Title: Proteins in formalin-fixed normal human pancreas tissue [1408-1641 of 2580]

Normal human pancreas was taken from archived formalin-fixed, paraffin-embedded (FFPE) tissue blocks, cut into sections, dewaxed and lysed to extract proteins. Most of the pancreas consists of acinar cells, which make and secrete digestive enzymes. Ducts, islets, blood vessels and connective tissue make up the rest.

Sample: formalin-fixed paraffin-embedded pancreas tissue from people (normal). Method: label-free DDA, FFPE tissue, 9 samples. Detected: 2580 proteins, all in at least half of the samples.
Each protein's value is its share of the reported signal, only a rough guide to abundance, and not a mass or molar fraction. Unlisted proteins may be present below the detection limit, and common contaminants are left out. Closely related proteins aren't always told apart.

EIF2B4: 64 ppm; ADK: 64 ppm; FSCN1: 63 ppm; FAHD2A: 63 ppm; NDUFS8: 63 ppm; COL15A1: 63 ppm; PDAP1: 63 ppm; OCIAD1: 63 ppm; SCP2: 63 ppm; CRYAB: 63 ppm; HLA-DRA: 63 ppm; TMOD3: 63 ppm; RECQL: 62 ppm; DPT: 62 ppm; NDUFS5: 62 ppm; COTL1: 62 ppm; NME3: 62 ppm; RUSF1: 62 ppm; RPL3L: 62 ppm.
SHTN1: 62 ppm; NUDT4B/NUDT4: 61 ppm; TCEA1: 61 ppm; BCKDHB: 61 ppm; MMUT: 61 ppm; FDPS: 61 ppm; SRP9: 61 ppm; SFXN3: 61 ppm; LPCAT3: 61 ppm; H2BC1: 61 ppm; SNRPA1: 61 ppm; PUF60: 61 ppm; NENF: 60 ppm; IGFBP2: 60 ppm; AMT: 60 ppm; UQCRQ: 60 ppm; PRXL2A: 60 ppm; FAM114A1: 60 ppm; CCAR1: 59 ppm.
CROCC: 59 ppm; FAF2: 59 ppm; RIDA: 59 ppm; VPS4A: 59 ppm; TOR1AIP1: 59 ppm; RELA: 59 ppm; SLC39A7: 59 ppm; TTLL12: 59 ppm; TPR: 59 ppm; ATP5PF: 59 ppm; PRPSAP2: 59 ppm; DAZAP1: 59 ppm; TXNDC17: 58 ppm; NHLRC2: 58 ppm; UBA6: 58 ppm; CAB39: 58 ppm; IMPA1: 58 ppm; SKP1: 58 ppm; ASMTL: 58 ppm.
B4DLK7 (Inactive C-alpha-formylglycine-generating enzyme 2): 57 ppm; ETHE1: 57 ppm; PSMD4: 57 ppm; PMPCA: 57 ppm; SYVN1: 57 ppm; PSMB8: 57 ppm; PAXX: 57 ppm; G6PD: 57 ppm; SF3A3: 57 ppm; FIS1: 56 ppm; PML: 56 ppm; IST1: 56 ppm; HSP90AB2P: 56 ppm; CYRIB: 56 ppm; LAMB2: 56 ppm; ATP2A3: 56 ppm; IDH3G: 56 ppm; COPS5: 55 ppm; PPCS: 55 ppm.
DPM3: 55 ppm; MAGOHB: 55 ppm; COPS6: 55 ppm; CYB5B: 55 ppm; LAMA2: 55 ppm; IDE: 55 ppm; JUP: 55 ppm; APOH: 54 ppm; DRG1: 54 ppm; XPO7: 54 ppm; TNS1: 54 ppm; SLC33A1: 54 ppm; HEBP2: 54 ppm; CPSF6: 54 ppm; BZW2: 54 ppm; SMPDL3B: 54 ppm; MPO: 54 ppm; SRSF9: 53 ppm; PTGES2: 53 ppm.
IBA57: 53 ppm; GNPDA1: 53 ppm; EEFSEC: 53 ppm; LTB4DH: 53 ppm; BLMH: 53 ppm; LAMP2: 53 ppm; CAV1: 53 ppm; SUGT1: 53 ppm; GMPS: 53 ppm; NUP93: 53 ppm; GLRX3: 53 ppm; EIF2B1: 53 ppm; RBM47: 53 ppm; AMBP: 52 ppm; ATP5F1EP2/ATP5F1E: 52 ppm; GALM: 52 ppm; TPP2: 52 ppm; CD63: 52 ppm; GBF1: 52 ppm.
ARHGDIB: 52 ppm; SPRYD4: 52 ppm; TATDN1: 52 ppm; RAB27A: 52 ppm; DKC1: 52 ppm; HYDIN: 52 ppm; RAB8A: 52 ppm; SKIC8: 52 ppm; GPT2: 51 ppm; SNX3: 51 ppm; BTF3: 51 ppm; BPNT1: 51 ppm; EPCAM: 51 ppm; PLP2: 51 ppm; SRRT: 51 ppm; HCFC1: 51 ppm; USP9X: 51 ppm; CAPRIN1: 50 ppm; HOGA1: 50 ppm.
SCAMP2: 50 ppm; RMDN3: 50 ppm; MAN2A1: 50 ppm; TIMM9: 50 ppm; GMFB: 50 ppm; GPX3: 50 ppm; PSPC1: 50 ppm; NDUFV3: 50 ppm; PSMF1: 50 ppm; ATP6V1H: 50 ppm; SARS2: 50 ppm; PITPNB: 50 ppm; FABP4: 50 ppm; TBC1D24: 50 ppm; GCA: 50 ppm; S100A10: 50 ppm; ACAT2: 50 ppm; RRAS: 49 ppm; NDUFC2/NDUFC2-KCTD14: 49 ppm.
PTPN23: 49 ppm; RCC1: 49 ppm; NAA15: 49 ppm; UBE2K: 49 ppm; SEPTIN8: 49 ppm; VPS4B: 49 ppm; PYM1: 49 ppm; SELENOH: 49 ppm; COPS8: 49 ppm; ANP32B: 49 ppm; FHL1: 49 ppm; AGA: 49 ppm; FLOT1: 49 ppm; ARSA: 49 ppm; MTCH1: 49 ppm; REG3A: 49 ppm; DEK: 48 ppm; IPO4: 48 ppm; ARHGAP18: 48 ppm.
CHMP4B: 48 ppm; LIN7C: 48 ppm; BCS1L: 48 ppm; AUH: 48 ppm; CA4: 48 ppm; TYMP: 48 ppm; VAMP8: 48 ppm; ATP6V1C1: 48 ppm; GPX4: 48 ppm; NIF3L1: 48 ppm; PAK2: 48 ppm; AIMP2: 48 ppm; NUDT5: 48 ppm; NDUFA7: 48 ppm; PRKAG1: 48 ppm; RABL6: 48 ppm; CFTR: 47 ppm; B7Z8Y3 (Double-stranded RNA-specific adenosine deaminase): 47 ppm; GLB1: 47 ppm.
NUCB1: 47 ppm; FAM3C: 47 ppm; ITIH2: 47 ppm; LRP1: 47 ppm; MTX2: 47 ppm; UBE2M: 47 ppm; SNX1: 47 ppm; FARP1: 47 ppm; PARVA: 47 ppm; UQCR10: 47 ppm; SNX5: 47 ppm; ACADL: 47 ppm; NDUFA2: 47 ppm; FERMT2: 46 ppm; VBP1: 46 ppm; PNN: 46 ppm; H3C15: 46 ppm; BAG6: 46 ppm; CNOT1: 46 ppm.
GNG12: 46 ppm; IPO9: 46 ppm; UBA2: 46 ppm; RNPS1: 46 ppm; VWA1: 46 ppm; EARS2: 46 ppm; CBR4: 46 ppm; TWF1: 46 ppm; CHTOP: 46 ppm; ALG1: 45 ppm; CUL3: 45 ppm; SRP19: 45 ppm; SKIC3: 45 ppm; STX5: 45 ppm; ACIN1: 45 ppm; SRSF5: 45 ppm; RPS6KA3: 45 ppm; CDIPT: 45 ppm; SMC1A: 45 ppm.
BCKDK: 45 ppm; DIAPH1: 45 ppm; MYO6: 44 ppm; CNN1: 44 ppm; RALA: 44 ppm; FNDC3A: 44 ppm.